# N-Acetylmethionine sulfoxide

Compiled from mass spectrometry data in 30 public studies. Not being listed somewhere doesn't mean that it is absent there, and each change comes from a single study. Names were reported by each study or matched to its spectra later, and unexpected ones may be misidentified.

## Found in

- cecal contents (Mus musculus)  3 studies
- blood serum (Mus musculus)  3 studies
- skeletal muscle (Bos taurus)  2 studies
- feces (Homo sapiens)  2 studies
- urine (Homo sapiens)  2 studies
- blood plasma (Mus musculus)  2 studies
- colon contents (Mus musculus)  2 studies
- right ventricle (Rattus norvegicus)  2 studies
- edible part (Allium cepa)  1 study
- MDCK cells (Canis lupus familiaris)  1 study
- blood serum (Homo sapiens)  1 study
- blood serum (Homo sapiens with Plasmodium falciparum)  1 study
- liver (Homo sapiens)  1 study
- fallopian tube epithelial cells (Homo sapiens)  1 study
- ovarian cancer cells (Homo sapiens)  1 study
- blood plasma (Homo sapiens)  1 study
- red blood cells (Homo sapiens)  1 study
- edible part (Lactuca sativa)  1 study
- cecal contents (Mus musculus with Clostridioides difficile)  1 study
- lung (Mus musculus)  1 study
- feces (Mus musculus)  1 study
- cecum (Mus musculus with Escherichia coli)  1 study
- cecum (Mus musculus)  1 study
- spleen B cells (Mus musculus)  1 study
- cultured kidney cells (Mus musculus)  1 study
- heart (Mus musculus)  1 study
- colon mucosa (Mus musculus)  1 study
- stomach contents (Mus musculus)  1 study
- proximal small intestine contents (Mus musculus)  1 study
- mid small intestine contents (Mus musculus)  1 study
- distal small intestine contents (Mus musculus)  1 study
- edible part (Ocimum basilicum)  1 study
- rumen fluid (Ovis aries)  1 study
- edible part (Pyrus communis)  1 study
- hippocampus (Rattus norvegicus)  1 study
- edible part (Spinacia oleracea)  1 study
- feces (microbial community with Homo sapiens)  1 study

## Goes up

- Plasmodium falciparum malaria vs before infection — serum of children — 1.5x (n=99)
- week 4 vs week 1 after diagnosis — stool of people with primary Clostridioides difficile infection — 1.7x (n=36)
- Exoc5 knockdown vs control — canine MDCK kidney cells — 1.5x (n=6)

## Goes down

- 30 h after C. difficile challenge vs before challenge — cecal content of cefoperazone-treated adult C57BL/6 mice — 7.2x (n=7)